Transcriptional regulatory protein UME6 (UME6), Saccharomyces cerevisiae [P39001]

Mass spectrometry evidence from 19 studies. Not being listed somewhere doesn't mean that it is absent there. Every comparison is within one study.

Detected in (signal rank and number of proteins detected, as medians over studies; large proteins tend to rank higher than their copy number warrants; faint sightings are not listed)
cultured cells | no. 2400 of 3800 (11 studies, middle half 2100 to 2700)

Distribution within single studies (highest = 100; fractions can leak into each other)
fractions of cultured cells: 30 kDa filter retentate 100, 50 kDa filter retentate 50, 100 kDa filter retentate 42

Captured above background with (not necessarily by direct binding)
Prp43-TAP pull-down vs untagged control pull-down, in TAP pull-downs from Saccharomyces cerevisiae BY4741 cells grown in YPD: quantified only in Prp43-TAP (n=4)
Tpk2-TurboID pull-down vs wild type without TurboID, in streptavidin pull-downs from Saccharomyces cerevisiae cells: 5.9× (n=2)
TurboID-V5-Rts3 vs TurboID-V5-Envy, in streptavidin pull-downs from biotin-labelled Saccharomyces cerevisiae cells treated with rapamycin (200 ng/ml, 30 min): 2.9× (n=3)

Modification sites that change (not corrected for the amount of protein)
S141 phosphorylation (P39001): rapamycin for 1 h vs untreated, in npr1 deletion cells, in Saccharomyces cerevisiae cells grown in synthetic dextrose complete medium: 1.8× lower (n=3)
S141 phosphorylation (P39001): PKA inhibitor vs untreated, in exponential growth, in Saccharomyces cerevisiae cells grown in SD medium: 3.3× lower (n=3)
S141 phosphorylation (P39001): 8 days of starvation vs exponential growth, both untreated, in Saccharomyces cerevisiae cells grown in SD medium: 7.2× lower (n=3)
S141 phosphorylation (P39001): starvation vs exponential growth, in Saccharomyces cerevisiae BY4741 cells: 1.7× lower (n=2)
S150 phosphorylation (P39001): 8 days of starvation vs exponential growth, both untreated, in Saccharomyces cerevisiae cells grown in SD medium: 12× lower (n=3)
S150 phosphorylation (P39001): starvation vs exponential growth, in Saccharomyces cerevisiae BY4741 cells: 7× lower (n=2)
S251 phosphorylation (P39001): starvation vs exponential growth, in Saccharomyces cerevisiae BY4741 cells: 1.9× higher (n=2)
S276 phosphorylation (P39001): rapamycin for 1 h vs untreated, in npr1 deletion cells, in Saccharomyces cerevisiae cells grown in synthetic dextrose complete medium: 1.7× higher (n=3)
S280 phosphorylation (P39001): nitrogen starvation vs exponential growth, wild type, in Saccharomyces cerevisiae wild-type cells grown in synthetic dextrose complete medium: 1.5× lower (n=6)
S316 phosphorylation (P39001): nitrogen starvation vs exponential growth, wild type, in Saccharomyces cerevisiae wild-type cells grown in synthetic dextrose complete medium: 1.8× higher (n=6)
S318 phosphorylation (P39001): starvation vs exponential growth, in Saccharomyces cerevisiae BY4741 cells: 1.8× lower (n=2)
S475 phosphorylation (P39001): 8 days of starvation vs exponential growth, both untreated, in Saccharomyces cerevisiae cells grown in SD medium: 2.6× higher (n=3)
S59 phosphorylation (P39001): nocodazole mitotic arrest (90 min) vs early S-phase (30 min) after release from G1, in W303 Saccharomyces cerevisiae cells synchronized in G1 with alpha factor and released: 1.3× higher (n=3)
S645 phosphorylation (P39001): rapamycin for 1 h vs untreated, in npr1 deletion cells, in Saccharomyces cerevisiae cells grown in synthetic dextrose complete medium: 1.5× lower (n=3)
S645 phosphorylation (P39001): PKA inhibitor vs untreated, in exponential growth, in Saccharomyces cerevisiae cells grown in SD medium: 9.5× lower (n=3)
S645 phosphorylation (P39001): 8 days of starvation vs exponential growth, both untreated, in Saccharomyces cerevisiae cells grown in SD medium: quantified only in exponential untreated (n=3)
S645 phosphorylation (P39001): heat shock vs exponential growth, both untreated, in Saccharomyces cerevisiae cells grown in SD medium: quantified only in exponential untreated (n=3)
S688 and/or S692 phosphorylation (P39001): starvation vs exponential growth, in Saccharomyces cerevisiae BY4741 cells: quantified only in Exponential (n=2)
S73 and/or S76 phosphorylation (P39001): PKA inhibitor vs untreated, in exponential growth, in Saccharomyces cerevisiae cells grown in SD medium: 2.6× higher (n=3)
T99 phosphorylation (P39001): rapamycin for 1 h vs untreated, in npr1 deletion cells, in Saccharomyces cerevisiae cells grown in synthetic dextrose complete medium: 1.7× higher (n=3)
T99 and/or T103 phosphorylation (P39001): heat shock vs exponential growth, both untreated, in Saccharomyces cerevisiae cells grown in SD medium: quantified only in heat shock untreated (n=3)